## Felis catus SUCLA2 – Succinate--CoA ligase

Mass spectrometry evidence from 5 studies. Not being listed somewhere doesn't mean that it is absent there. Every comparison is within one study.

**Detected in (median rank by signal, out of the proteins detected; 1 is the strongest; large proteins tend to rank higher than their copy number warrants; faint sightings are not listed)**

• heart: #54 of 530 (1 study)
• renal cortex: #250 of 2600 (1 study)
• renal medulla: #370 of 2400 (1 study)
• oocytes: #450 of 3200 (1 study)
• brain: #310 of 1300 (1 study)
• skeletal muscle: #420 of 2100 (1 study)